**KRT6B (Keratin, type II cytoskeletal 6B), Homo sapiens [P04259]**

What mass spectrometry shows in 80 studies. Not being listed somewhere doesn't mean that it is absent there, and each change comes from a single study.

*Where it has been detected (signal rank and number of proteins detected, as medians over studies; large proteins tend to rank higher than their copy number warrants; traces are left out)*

• oral squamous cell carcinoma tissue	rank 5 of 1700 (1 study)
• esophageal epithelium	rank 7 of 2500 (1 study)
• gingival crevicular fluid (Homo sapiens with microbial community)	rank 7 of 2500 (1 study)
• head and neck squamous cell carcinoma tumor	rank 33 of 9200 (1 study)
• oral squamous cell carcinoma	rank 28 of 4600 (1 study)
• SCC-25 cells	rank 27 of 3300 (1 study)
• stratum corneum	rank 29 of 3500 (1 study)
• gingiva	rank 19 of 1400 (1 study)
• sweat	rank 16 of 920 (2 studies, 14 to 17)
• skin organoid epidermis	rank 61 of 7100 (1 study)
• vagina (microbial community with Homo sapiens)	rank 28 of 520 (1 study)
• ovary	rank 66 of 2300 (1 study)
• melanoma	rank 110 of 6100 (2 studies, 38 to 180)
• tonsil	rank 90 of 3600 (2 studies, 61 to 120)
• esophagus	rank 89 of 2800 (6 studies, 7 to 210)
• fingerprint skin	rank 14 of 57 (1 study)
• saliva (microbial community with Homo sapiens)	rank 78 of 1200 (2 studies, 71 to 86)
• dental plaque (microbial community with Homo sapiens)	rank 130 of 2500 (1 study)
• thyroid	rank 130 of 2200 (1 study)
• appendix	rank 130 of 2000 (1 study)
• anus	rank 160 of 2600 (1 study)
• endometrium	rank 200 of 4000 (1 study)
• exhaled breath condensate (Homo sapiens with Mycobacterium tuberculosis)	rank 56 of 240 (1 study)
• epidermal keratinocytes	rank 210 of 2900 (3 studies, 190 to 360)
• adrenal gland	rank 240 of 3600 (1 study)
• occipital cortex	rank 250 of 3800 (1 study)
• temporal lobe	rank 250 of 3800 (1 study)
• exhaled breath condensate	rank 68 of 270 (1 study)
• seminal vesicle	rank 190 of 1800 (1 study)
• skin tumor	rank 360 of 6500 (1 study)
• placenta	rank 240 of 2500 (1 study)
• parietal cortex	rank 290 of 3700 (1 study)
• skin	rank 240 of 2300 (10 studies, middle half 150 to 350)
• sputum	rank 240 of 1800 (3 studies, 13 to 300)
• epidermis	rank 190 of 1000 (5 studies, 16 to 360)
• cervix	rank 130 of 460 (1 study)
• HGEK-16 gingival keratinocytes (Homo sapiens with Aggregatibacter actinomycetemcomitans)	rank 380 of 3300 (1 study)
• medulla oblongata	rank 370 of 2900 (1 study)
• tumor interstitial fluid	rank 330 of 2200 (1 study)
• saliva	rank 190 of 640 (8 studies, middle half 51 to 260)
• SiHa cells	rank 310 of 1400 (1 study)
• HGEK-16 gingival keratinocytes (Homo sapiens with Aggregatibacter aphrophilus)	rank 490 of 3300 (1 study)
• HGEK-16 gingival keratinocytes	rank 510 of 3100 (1 study)
• skin epidermis	rank 140 of 240 (1 study)
• HGEK-16 gingival keratinocytes (Homo sapiens with Aggregatibacter aphrophilus with Aggregatibacter actinomycetemcomitans)	rank 570 of 3300 (1 study)
• wound fluid	rank 280 of 750 (1 study)
• keratinocytes	rank 640 of 4000 (5 studies, 4 to 2000)
• N/TERT keratinocytes	rank 700 of 4700 (1 study)
• dermis	rank 530 of 2300 (3 studies, 480 to 1400)
• melanoma tumor	rank 700 of 2700 (1 study)
• OKF6/TERT1 cells	rank 1000 of 4100 (1 study)
• municipal wastewater influent (microbial community with Homo sapiens)	rank 1800 of 9000 (1 study)
• N/TERT-1 keratinocytes	rank 1600 of 6900 (1 study)
• dermal fibroblasts	rank 3600 of 5900 (1 study)

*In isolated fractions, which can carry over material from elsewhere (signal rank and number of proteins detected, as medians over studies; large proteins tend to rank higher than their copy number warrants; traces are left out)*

• skin, amyloid fibril extract	rank 35 of 1900 (1 study)
• wound fluid, peptide fraction (<30 kDa filtrate)	rank 43 of 840 (1 study)
• keratinocytes, culture medium	rank 90 of 1400 (2 studies, 24 to 160)
• saliva, extracellular vesicles	rank 170 of 660 (1 study)
• HaCaT cells, cell surface	rank 220 of 1100 (1 study)
• keratinocytes, integrin adhesion complexes	rank 310 of 1500 (1 study)

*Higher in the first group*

• toxic epidermal necrolysis vs healthy skin [pan-cytokeratin-positive keratinocytes laser-microdissected from FFPE skin biopsies of people]: 34x (n=5)
• HK83 Δtle5 Δglh vs wild-type HK83, both with A. actinomycetemcomitans JP2 [immortalized human gingival keratinocyte HGEK-16 cells]: 1.8x (n=6)
• lesional vs non-lesional skin of psoriasis patients [laser-microdissected inner epidermis (excluding stratum corneum) of human skin biopsies]: 11x (n=8)
• lesional psoriasis skin vs healthy control skin [laser-microdissected inner epidermis (excluding stratum corneum) of human skin biopsies]: 15x (n=8)
• passage 0 vs day 17 of differentiation [human induced pluripotent stem cells differentiated into keratinocytes in culture]: 8.1x (n=5)
• 2 days after wounding vs 1 day after wounding [full-thickness skin biopsies from leg wounds of healthy older adults]: 1.8x (n=14)
• 7 days after wounding vs 1 day after wounding [full-thickness skin biopsies from leg wounds of healthy older adults]: 4.7x (n=14)

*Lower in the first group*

• active eosinophilic esophagitis vs controls without active disease [esophageal biopsies from people]: 4.7x (n=15)
• Barrett's esophagus vs normal esophagus [esophageal biopsies from humans]: 40x (n=5)
• eosinophilic esophagitis vs healthy control [esophageal epithelial biopsies from adults]: 2.7x (n=10)

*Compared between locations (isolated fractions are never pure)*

• cultured fibroblasts vs cultured keratinocytes [Homo sapiens]: 110x lower (n=5)
• SCC-25 cells vs HSC-6 cells [Homo sapiens]: 350x higher (n=3)